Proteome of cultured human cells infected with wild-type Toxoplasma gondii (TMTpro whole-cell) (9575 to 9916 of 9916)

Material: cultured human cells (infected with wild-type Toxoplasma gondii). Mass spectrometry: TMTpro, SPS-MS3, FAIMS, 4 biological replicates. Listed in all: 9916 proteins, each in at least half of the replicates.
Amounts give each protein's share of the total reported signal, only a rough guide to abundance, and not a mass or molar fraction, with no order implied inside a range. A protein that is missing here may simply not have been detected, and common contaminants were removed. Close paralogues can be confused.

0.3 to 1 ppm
* ABRAXAS1 BRCA1-A complex subunit Abraxas 1 from Homo sapiens
* ACAD11 Acyl-CoA dehydrogenase family member 11 from Homo sapiens
* ADCK1 AarF domain-containing protein kinase 1 from Homo sapiens
* AFG1L AFG1-like ATPase from Homo sapiens
* AMACR Alpha-methylacyl-CoA racemase from Homo sapiens
* AMDHD2 N-acetylglucosamine-6-phosphate deacetylase from Homo sapiens
* AMOTL2 Angiomotin-like protein 2 from Homo sapiens
* ANKRD28 Serine/threonine-protein phosphatase 6 regulatory ankyrin repeat subunit A from Homo sapiens
* AP5Z1 AP-5 complex subunit zeta-1 from Homo sapiens
* ARHGAP5 Rho GTPase-activating protein 5 from Homo sapiens
* ARMC5 Armadillo repeat-containing protein 5 from Homo sapiens
* AZI2 5-azacytidine-induced protein 2 from Homo sapiens
* B9D1 B9 domain-containing protein 1 from Homo sapiens
* BATF3 Basic leucine zipper transcriptional factor ATF-like 3 from Homo sapiens
* BBC3 Bcl-2-binding component 3, isoforms 1/2 from Homo sapiens
* BCL9L B-cell CLL/lymphoma 9-like protein from Homo sapiens
* BMP6 Bone morphogenetic protein 6 from Homo sapiens
* BNIP3 BCL2/adenovirus E1B 19 kDa protein-interacting protein 3 from Homo sapiens
* BRWD3 Bromodomain and WD repeat-containing protein 3 from Homo sapiens
* C2CD3 C2 domain-containing protein 3 from Homo sapiens
* CAMKMT Calmodulin-lysine N-methyltransferase from Homo sapiens
* CCDC117 Coiled-coil domain-containing protein 117 from Homo sapiens
* CCDC34 Coiled-coil domain-containing protein 34 from Homo sapiens
* CCDC61 Centrosomal protein CCDC61 from Homo sapiens
* CD81 CD81 antigen from Homo sapiens
* CDC25B M-phase inducer phosphatase 2 from Homo sapiens
* CELSR2 Cadherin EGF LAG seven-pass G-type receptor 2 from Homo sapiens
* CEP83 Centrosomal protein of 83 kDa from Homo sapiens
* COG8 Conserved oligomeric Golgi complex subunit 8 from Homo sapiens
* CSGALNACT1 Chondroitin sulfate N-acetylgalactosaminyltransferase 1 from Homo sapiens
* DBR1 Lariat debranching enzyme from Homo sapiens
* DCAF4 DDB1- and CUL4-associated factor 4 from Homo sapiens
* DCLRE1A DNA cross-link repair 1A protein from Homo sapiens
* DDR1 Epithelial discoidin domain-containing receptor 1 from Homo sapiens
* DHX40 Probable ATP-dependent RNA helicase DHX40 from Homo sapiens
* DIS3L DIS3-like exonuclease 1 from Homo sapiens
* DNAJC4 DnaJ homolog subfamily C member 4 from Homo sapiens
* DSC2 Desmocollin-2 from Homo sapiens
* DXO Decapping and exoribonuclease protein from Homo sapiens
* EFNB2 Ephrin-B2 from Homo sapiens
* EIF2AK1 Eukaryotic translation initiation factor 2-alpha kinase 1 from Homo sapiens
* ELK1 ETS domain-containing protein Elk-1 from Homo sapiens
* EP400P1 Putative EP400-like protein from Homo sapiens
* EPHB2 Ephrin type-B receptor 2 from Homo sapiens
* ERI3 ERI1 exoribonuclease 3 from Homo sapiens
* FAM193B Protein FAM193B from Homo sapiens
* FANCM Fanconi anemia group M protein from Homo sapiens
* FEM1B Protein fem-1 homolog B from Homo sapiens
* FERMT1 Fermitin family homolog 1 from Homo sapiens
* GALNT10 Polypeptide N-acetylgalactosaminyltransferase 10 from Homo sapiens
* GLMP Glycosylated lysosomal membrane protein from Homo sapiens
* GNPAT Dihydroxyacetone phosphate acyltransferase from Homo sapiens
* GRAMD4 GRAM domain-containing protein 4 from Homo sapiens
* GSK3A Glycogen synthase kinase-3 alpha from Homo sapiens
* GSTZ1 Maleylacetoacetate isomerase from Homo sapiens
* HAUS5 HAUS augmin-like complex subunit 5 from Homo sapiens
* HEATR6 HEAT repeat-containing protein 6 from Homo sapiens
* HECTD3 E3 ubiquitin-protein ligase HECTD3 from Homo sapiens
* HMGCL Hydroxymethylglutaryl-CoA lyase, mitochondrial from Homo sapiens
* HOXC5 Homeobox protein Hox-C5 from Homo sapiens
* HPS5 BLOC-2 complex member HPS5 from Homo sapiens
* HYCC2 Hyccin 2 from Homo sapiens
* ICAM5 Intercellular adhesion molecule 5 from Homo sapiens
* IFI35 Interferon-induced 35 kDa protein from Homo sapiens
* IFRD2 Interferon-related developmental regulator 2 from Homo sapiens
* ITM2B Integral membrane protein 2B from Homo sapiens
* ITSN1 Intersectin-1 from Homo sapiens
* JMY Junction-mediating and -regulatory protein from Homo sapiens
* KCTD15 BTB/POZ domain-containing protein KCTD15 from Homo sapiens
* KDM4C Lysine-specific demethylase 4C from Homo sapiens
* KIAA0586 Protein TALPID3 from Homo sapiens
* KIAA1217 Sickle tail protein homolog from Homo sapiens
* KIFAP3 Kinesin-associated protein 3 from Homo sapiens
* KIZ Centrosomal protein kizuna from Homo sapiens
* KLF10 Krueppel-like factor 10 from Homo sapiens
* KLHL15 Kelch-like protein 15 from Homo sapiens
* KLHL42 Kelch-like protein 42 from Homo sapiens
* LRP11 Low-density lipoprotein receptor-related protein 11 from Homo sapiens
* LRRC45 Leucine-rich repeat-containing protein 45 from Homo sapiens
* MAP3K1 Mitogen-activated protein kinase kinase kinase 1 from Homo sapiens
* MAP3K2/MAP3K3 Mitogen-activated protein kinase kinase kinase 2 from Homo sapiens
* MATN2 Matrilin-2 from Homo sapiens
* MB21D2 Nucleotidyltransferase MB21D2 from Homo sapiens
* MBTPS1 Membrane-bound transcription factor site-1 protease from Homo sapiens
* MEIS2 Homeobox protein Meis2 from Homo sapiens
* MEX3B RNA-binding protein MEX3B from Homo sapiens
* MLYCD Malonyl-CoA decarboxylase, mitochondrial from Homo sapiens
* MSANTD3 Myb/SANT-like DNA-binding domain-containing protein 3 from Homo sapiens
* MSLN Mesothelin from Homo sapiens
* MTBP Mdm2-binding protein from Homo sapiens
* MTSS2 Protein MTSS 2 from Homo sapiens
* MYL6B Myosin light chain 6B from Homo sapiens
* NBPF3/NBPF10/NBPF20/… NBPF family member NBPF3 from Homo sapiens
* NCKIPSD NCK-interacting protein with SH3 domain from Homo sapiens
* NDUFA3 NADH dehydrogenase [ubiquinone] 1 alpha subcomplex subunit 3 from Homo sapiens
* NDUFAF7 Protein arginine methyltransferase NDUFAF7, mitochondrial from Homo sapiens
* NDUFB2 NADH dehydrogenase [ubiquinone] 1 beta subcomplex subunit 2, mitochondrial from Homo sapiens
* NEK4 Serine/threonine-protein kinase Nek4 from Homo sapiens
* NEK9 Serine/threonine-protein kinase Nek9 from Homo sapiens
* NOL3 Nucleolar protein 3 from Homo sapiens
* NR2C2AP Nuclear receptor 2C2-associated protein from Homo sapiens
* NRIP1 Nuclear receptor-interacting protein 1 from Homo sapiens
* NYAP2 Neuronal tyrosine-phosphorylated phosphoinositide-3-kinase adapter 2 from Homo sapiens
* OPLAH 5-oxoprolinase from Homo sapiens
* OSBPL5 Oxysterol-binding protein-related protein 5 from Homo sapiens
* PAN2 PAN2-PAN3 deadenylation complex catalytic subunit PAN2 from Homo sapiens
* PANK3 Pantothenate kinase 3 from Homo sapiens
* PDE4DIP Myomegalin from Homo sapiens
* PECR Peroxisomal trans-2-enoyl-CoA reductase from Homo sapiens
* PEX7 Peroxisomal targeting signal 2 receptor from Homo sapiens
* PGS1 CDP-diacylglycerol--glycerol-3-phosphate 3-phosphatidyltransferase, mitochondrial from Homo sapiens
* PIN4 Peptidyl-prolyl cis-trans isomerase NIMA-interacting 4 from Homo sapiens
* POLQ DNA polymerase theta from Homo sapiens
* POLR2M DNA-directed RNA polymerase II subunit GRINL1A from Homo sapiens
* PPP2R2D Serine/threonine-protein phosphatase 2A 55 kDa regulatory subunit B delta isoform from Homo sapiens
* PRDM2 PR domain zinc finger protein 2 from Homo sapiens
* PRKAR2B cAMP-dependent protein kinase type II-beta regulatory subunit from Homo sapiens
* PRMT6 Protein arginine N-methyltransferase 6 from Homo sapiens
* PSRC1 Proline/serine-rich coiled-coil protein 1 from Homo sapiens
* PTGR3 Prostaglandin reductase 3 from Homo sapiens
* RAB5IF GEL complex subunit OPTI from Homo sapiens
* RALGAPA1 Ral GTPase-activating protein subunit alpha-1 from Homo sapiens
* RAPGEF2 Rap guanine nucleotide exchange factor 2 from Homo sapiens
* RBM41 RNA-binding protein 41 from Homo sapiens
* RBSN Rabenosyn-5 from Homo sapiens
* REX1BD Required for excision 1-B domain-containing protein from Homo sapiens
* RMDN2 Regulator of microtubule dynamics protein 2 from Homo sapiens
* RNF34 E3 ubiquitin-protein ligase RNF34 from Homo sapiens
* RNF5 E3 ubiquitin-protein ligase RNF5 from Homo sapiens
* RNF7 RING-box protein 2 from Homo sapiens
* SACS Sacsin from Homo sapiens
* SCAP Sterol regulatory element-binding protein cleavage-activating protein from Homo sapiens
* SDCCAG8 Serologically defined colon cancer antigen 8 from Homo sapiens
* SECISBP2L Selenocysteine insertion sequence-binding protein 2-like from Homo sapiens
* SFMBT1 Scm-like with four MBT domains protein 1 from Homo sapiens
* SLC7A11 Cystine/glutamate transporter from Homo sapiens
* SMURF2 E3 ubiquitin-protein ligase SMURF2 from Homo sapiens
* SNAP47 Synaptosomal-associated protein 47 from Homo sapiens
* SNAPC4 snRNA-activating protein complex subunit 4 from Homo sapiens
* SP110 Sp110 nuclear body protein from Homo sapiens
* SP140L/SP140 Nuclear body protein SP140-like protein from Homo sapiens
* SRGAP1 SLIT-ROBO Rho GTPase-activating protein 1 from Homo sapiens
* SS18L1 Calcium-responsive transactivator from Homo sapiens
* STXBP5 Syntaxin-binding protein 5 from Homo sapiens
* SUFU Suppressor of fused homolog from Homo sapiens
* SYDE1 Rho GTPase-activating protein SYDE1 from Homo sapiens
* TAB2 TGF-beta-activated kinase 1 and MAP3K7-binding protein 2 from Homo sapiens
* TCHP Trichoplein keratin filament-binding protein from Homo sapiens
* TCIM Transcriptional and immune response regulator from Homo sapiens
* TEDC1 Tubulin epsilon and delta complex protein 1 from Homo sapiens
* TENM2 Teneurin-2 from Homo sapiens
* TENM3 Teneurin-3 from Homo sapiens
* TENT2 Poly(A) RNA polymerase GLD2 from Homo sapiens
* TFE3 Transcription factor E3 from Homo sapiens
* TGGT1_201120 ELMO/CED-12 family protein from Toxoplasma gondii
* TGGT1_201230 Kinesin motor domain-containing protein from Toxoplasma gondii
* TGGT1_202240 RAP domain-containing protein from Toxoplasma gondii
* TGGT1_202720 RNB family domain-containing protein from Toxoplasma gondii
* TGGT1_208040 Aldo-keto reductase from Toxoplasma gondii
* TGGT1_209520 WD domain, G-beta repeat-containing protein from Toxoplasma gondii
* TGGT1_209650B Telomerase reverse transcriptase from Toxoplasma gondii
* TGGT1_209755B Uncharacterized protein from Toxoplasma gondii
* TGGT1_211310 Chromosome condensation regulator repeat protein from Toxoplasma gondii
* TGGT1_211450 Pseudouridine synthase I TruA alpha/beta domain-containing protein from Toxoplasma gondii
* TGGT1_217692 Exostosin GT47 domain-containing protein from Toxoplasma gondii
* TGGT1_218800 Uncharacterized protein from Toxoplasma gondii
* TGGT1_224070 BAR domain-containing protein from Toxoplasma gondii
* TGGT1_225850 Peptidase, M28 family protein from Toxoplasma gondii
* TGGT1_225980 Uncharacterized protein from Toxoplasma gondii
* TGGT1_233710 Inorganic anion transporter, sulfate permease (SulP) family protein from Toxoplasma gondii
* TGGT1_239050 Uncharacterized protein from Toxoplasma gondii
* TGGT1_241140 DEAD/DEAH box helicase domain-containing protein from Toxoplasma gondii
* TGGT1_244190 Uncharacterized protein from Toxoplasma gondii
* TGGT1_247290 Transmembrane protein from Toxoplasma gondii
* TGGT1_252250 ATPase, AAA family protein from Toxoplasma gondii
* TGGT1_252870 Uncharacterized protein from Toxoplasma gondii
* TGGT1_253780 GTP cyclohydrolase 1 from Toxoplasma gondii
* TGGT1_253790 Zinc finger (CCCH type) motif-containing protein from Toxoplasma gondii
* TGGT1_253860 Tyrosine kinase-like (TKL) protein from Toxoplasma gondii
* TGGT1_254200 Anticodon binding domain-containing protein from Toxoplasma gondii
* TGGT1_254555 Histone lysine acetyltransferase GCN5-A from Toxoplasma gondii
* TGGT1_258450 Uncharacterized protein from Toxoplasma gondii
* TGGT1_260270 HEAT repeat-containing protein from Toxoplasma gondii
* TGGT1_264120 Myb family DNA-binding domain-containing protein from Toxoplasma gondii
* TGGT1_266690 Uncharacterized protein from Toxoplasma gondii
* TGGT1_268560 XPG N-terminal domain-containing protein from Toxoplasma gondii
* TGGT1_268780 Transmembrane protein from Toxoplasma gondii
* TGGT1_271240 RNA-editing substrate-binding complex 6 protein domain-containing protein from Toxoplasma gondii
* TGGT1_273595 Uncharacterized protein from Toxoplasma gondii
* TGGT1_277030 Putative isoleucyl-tRNA synthetase from Toxoplasma gondii
* TGGT1_277895 Ubiquitin carboxyl-terminal hydrolase from Toxoplasma gondii
* TGGT1_284620 Uncharacterized protein from Toxoplasma gondii
* TGGT1_291670 ATP-dependent RNA helicase from Toxoplasma gondii
* TGGT1_292340 Zinc finger, C3HC4 type (RING finger) domain-containing protein from Toxoplasma gondii
* TGGT1_293260 Protein-serine/threonine kinase from Toxoplasma gondii
* TGGT1_294830 Methyltransferase domain-containing protein from Toxoplasma gondii
* TGGT1_294960 Uncharacterized protein from Toxoplasma gondii
* TGGT1_295400 MINDY deubiquitinase domain-containing protein from Toxoplasma gondii
* TGGT1_295770 Uncharacterized protein from Toxoplasma gondii
* TGGT1_297510 Transmembrane protein from Toxoplasma gondii
* TGGT1_305310 ERCC4 domain-containing protein from Toxoplasma gondii
* TGGT1_309910 Amino acid transporter transmembrane domain-containing protein from Toxoplasma gondii
* TGGT1_310530 SNF2 family N-terminal domain-containing protein from Toxoplasma gondii
* TGGT1_313360 Uncharacterized protein from Toxoplasma gondii
* TGGT1_313660 Transmembrane protein from Toxoplasma gondii
* TGGT1_313710 Uncharacterized protein from Toxoplasma gondii
* TGGT1_314240 General transcription factor IIIC polypeptide 3 GTF3C3 from Toxoplasma gondii
* TGGT1_314690 Phosphatidate cytidylyltransferase, mitochondrial from Toxoplasma gondii
* TGGT1_316090 RNAse P Rpr2/Rpp21 subunit domain-containing protein from Toxoplasma gondii
* TGGT1_316610 Uncharacterized protein from Toxoplasma gondii
* TGGT1_318400 Uncharacterized protein from Toxoplasma gondii
* TGGT1_321430 RecA family profile 1 domain-containing protein from Toxoplasma gondii
* TMEM115 Transmembrane protein 115 from Homo sapiens
* TPD52L1 Tumor protein D53 from Homo sapiens
* TPST2 Protein-tyrosine sulfotransferase 2 from Homo sapiens
* TRADD Tumor necrosis factor receptor type 1-associated DEATH domain protein from Homo sapiens
* TRAF3IP1 TRAF3-interacting protein 1 from Homo sapiens
* TRAM1 Translocating chain-associated membrane protein 1 from Homo sapiens
* TRAPPC12 Trafficking protein particle complex subunit 12 from Homo sapiens
* TRIM36 E3 ubiquitin-protein ligase TRIM36 from Homo sapiens
* TRIM37 E3 ubiquitin-protein ligase TRIM37 from Homo sapiens
* TRMO tRNA (adenine(37)-N6)-methyltransferase from Homo sapiens
* TROAP Tastin from Homo sapiens
* TSC1 Hamartin from Homo sapiens
* TTC38 Tetratricopeptide repeat protein 38 from Homo sapiens
* TTLL5 Tubulin polyglutamylase TTLL5 from Homo sapiens
* TUT4 Terminal uridylyltransferase 4 from Homo sapiens
* TXNDC11 Thioredoxin domain-containing protein 11 from Homo sapiens
* UBE2J1 Ubiquitin-conjugating enzyme E2 J1 from Homo sapiens
* UBE2R2 Ubiquitin-conjugating enzyme E2 R2 from Homo sapiens
* UBE3C Ubiquitin-protein ligase E3C from Homo sapiens
* UBL7 Ubiquitin-like protein 7 from Homo sapiens
* UQCC4 Ubiquinol-cytochrome c reductase complex assembly factor 4 from Homo sapiens
* USP13 Ubiquitin carboxyl-terminal hydrolase 13 from Homo sapiens
* USP16 Ubiquitin carboxyl-terminal hydrolase 16 from Homo sapiens
* UVSSA UV-stimulated scaffold protein A from Homo sapiens
* VPS16 Vacuolar protein sorting-associated protein 16 homolog from Homo sapiens
* WASF1 Actin-binding protein WASF1 from Homo sapiens
* WDR47 WD repeat-containing protein 47 from Homo sapiens
* WDR59 GATOR2 complex protein WDR59 from Homo sapiens
* WDR62 WD repeat-containing protein 62 from Homo sapiens
* WDR73 Integrator complex assembly factor WDR73 from Homo sapiens
* WDTC1 WD and tetratricopeptide repeats protein 1 from Homo sapiens
* ZBTB38 Zinc finger and BTB domain-containing protein 38 from Homo sapiens
* ZBTB4 Zinc finger and BTB domain-containing protein 4 from Homo sapiens
* ZBTB40 Zinc finger and BTB domain-containing protein 40 from Homo sapiens
* ZCCHC4 rRNA N(6)-adenosine-methyltransferase ZCCHC4 from Homo sapiens
* ZDHHC20 Palmitoyltransferase ZDHHC20 from Homo sapiens
* ZFAND6 AN1-type zinc finger protein 6 from Homo sapiens
* ZFYVE19 Abscission/NoCut checkpoint regulator from Homo sapiens
* ZFYVE27 Protrudin from Homo sapiens
* ZNF205 Transcriptional repressor RHIT from Homo sapiens
* ZNF275 Zinc finger protein 275 from Homo sapiens
* ZNF436 Zinc finger protein 436 from Homo sapiens
* ZNF70 Zinc finger protein 70 from Homo sapiens
* ZSWIM8 Zinc finger SWIM domain-containing protein 8 from Homo sapiens

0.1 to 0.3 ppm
* ADM Pro-adrenomedullin
* ANO8 Anoctamin-8
* AVL9 Late secretory pathway protein AVL9 homolog
* BIRC6 Dual E2 ubiquitin-conjugating enzyme/E3 ubiquitin-protein ligase BIRC6
* C4B/C4A Complement C4-B
* CCSAP Centriole, cilia and spindle-associated protein
* CDK17 Cyclin-dependent kinase 17
* CEP68 Centrosomal protein of 68 kDa
* CETN3 Centrin-3
* EEIG2 EEIG family member 2
* EIF2AK4 eIF-2-alpha kinase GCN2
* EOLA2/EOLA1 Protein EOLA2
* EPS8L1 Epidermal growth factor receptor kinase substrate 8-like protein 1
* FAM185A Protein FAM185A
* FBXL4 F-box/LRR-repeat protein 4
* FKRP Ribitol 5-phosphate transferase FKRP
* GET1 Guided entry of tail-anchored proteins factor 1
* GPATCH2 G patch domain-containing protein 2
* HYI Putative hydroxypyruvate isomerase
* IMPACT Protein IMPACT
* KDM6B Lysine-specific demethylase 6B
* LNPK Endoplasmic reticulum junction formation protein lunapark
* MIIP Migration and invasion-inhibitory protein
* MMAA Methylmalonic aciduria type A protein, mitochondrial
* MSANTD7 Myb/SANT-like DNA-binding domain-containing protein 7
* MTHFD2L Bifunctional methylenetetrahydrofolate dehydrogenase/cyclohydrolase 2, mitochondrial
* MTRF1 Peptide chain release factor 1, mitochondrial
* MUL1 Mitochondrial ubiquitin ligase activator of NFKB 1
* NICOL1 NELL2-interacting cell ontogeny regulator 1
* NIN Ninein
* NR1H2 Oxysterols receptor LXR-beta
* NRP2 Neuropilin-2
* OGFOD3 2-oxoglutarate and iron-dependent oxygenase domain-containing protein 3
* PEDS1 Plasmanylethanolamine desaturase 1
* PIGO GPI ethanolamine phosphate transferase 3, catalytic subunit
* PROS1 Vitamin K-dependent protein S
* PROSER3 Proline and serine rich 3
* RELL1 RELT-like protein 1
* RHOBTB3 Rho-related BTB domain-containing protein 3
* SCAPER S phase cyclin A-associated protein in the endoplasmic reticulum
* SEC14L1 SEC14-like protein 1
* SIRT7 NAD-dependent protein deacetylase sirtuin-7
* SLC25A28 Mitoferrin-2
* SNAP25 Synaptosomal-associated protein 25
* STK35 Serine/threonine-protein kinase 35
* TEDC2 Tubulin epsilon and delta complex protein 2
* TERF1 Telomeric repeat-binding factor 1
* TGGT1_202010 Uncharacterized protein from Toxoplasma gondii
* TGGT1_206600 Sigma-70, region 3 protein from Toxoplasma gondii
* TGGT1_209200 Uncharacterized protein from Toxoplasma gondii
* TGGT1_219485 Prolyl endopeptidase-like from Toxoplasma gondii
* TGGT1_223490 Coiled-coil domain-containing protein 86 from Toxoplasma gondii
* TGGT1_234200 Uncharacterized protein from Toxoplasma gondii
* TGGT1_235990 Uncharacterized protein from Toxoplasma gondii
* TGGT1_249550 Uncharacterized protein from Toxoplasma gondii
* TGGT1_276220 Uncharacterized protein from Toxoplasma gondii
* TGGT1_281675 Protein kinase domain-containing protein from Toxoplasma gondii
* TGGT1_285780 Gamma tubulin complex component C-terminal domain-containing protein from Toxoplasma gondii
* TGGT1_301222 DNA repair protein Rad4 domain-containing protein from Toxoplasma gondii
* TGGT1_306260 Family UPF0007 protein from Toxoplasma gondii
* TGGT1_316430 non-specific serine/threonine protein kinase from Toxoplasma gondii
* TIMM17A Mitochondrial import inner membrane translocase subunit Tim17-A
* TP53I3 Quinone oxidoreductase PIG3
* TPBG Trophoblast glycoprotein
* TRIM7 E3 ubiquitin-protein ligase TRIM7
* VGLL4 Transcription cofactor vestigial-like protein 4
* WASF2 Actin-binding protein WASF2
* WHR1 Winged helix repair factor 1
* ZNF469 Zinc finger protein 469
* ZNF696 Zinc finger protein 696
* ZNF746/ZNF212 Zinc finger protein 746

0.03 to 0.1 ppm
* BANP Protein BANP
* BORCS7 BLOC-1-related complex subunit 7
* CTSK Cathepsin K
* FRS2 Fibroblast growth factor receptor substrate 2
* HLA-G HLA class I histocompatibility antigen, alpha chain G
* HNRNPCL3/HNRNPCL4 Heterogeneous nuclear ribonucleoprotein C-like 3
* LTBP4 Latent-transforming growth factor beta-binding protein 4
* MRPL36 Large ribosomal subunit protein bL36m
* OBSL1 Obscurin-like protein 1
* PTDSS1 Phosphatidylserine synthase 1
* TRPM7 Transient receptor potential cation channel subfamily M member 7
* TUBGCP6 Gamma-tubulin complex component 6
* VWA5A von Willebrand factor A domain-containing protein 5A
* ZNF524 Zinc finger protein 524

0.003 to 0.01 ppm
* TGGT1_240990 K channel tetramerisation domain-containing protein